**Serum early-eluting positive-mode metabolites in C57BL/6 mice fed galactooligosaccharide versus a control diet**

Adult C57BL/6 mice ate a standard diet either with or without 10% galactooligosaccharide (GOS) for three weeks. Serum was then collected for untargeted LC-MS. GOS is a prebiotic that gut bacteria ferment, so changes in serum can reflect altered microbial metabolism as well as host responses. This panel covers polar compounds that elute early in positive ion mode.

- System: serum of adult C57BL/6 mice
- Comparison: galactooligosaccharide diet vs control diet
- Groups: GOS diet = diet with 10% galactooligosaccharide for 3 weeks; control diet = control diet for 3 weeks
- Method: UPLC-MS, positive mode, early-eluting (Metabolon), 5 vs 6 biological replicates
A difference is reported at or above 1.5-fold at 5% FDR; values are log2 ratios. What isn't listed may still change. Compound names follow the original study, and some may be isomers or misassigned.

Of 223 compounds compared, none was higher and 1 lower in “GOS diet” than in “control diet”.

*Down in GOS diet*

| compound | log2 ratio | same direction in |
| --- | --- | --- |
| 2-Aminoheptanoic acid | -1.7 | 5/5 |

2-Aminoheptanoic acid is lower with GOS. This non-proteinogenic amino acid has a poorly established origin in mouse serum, so its link to diet or microbes is uncertain.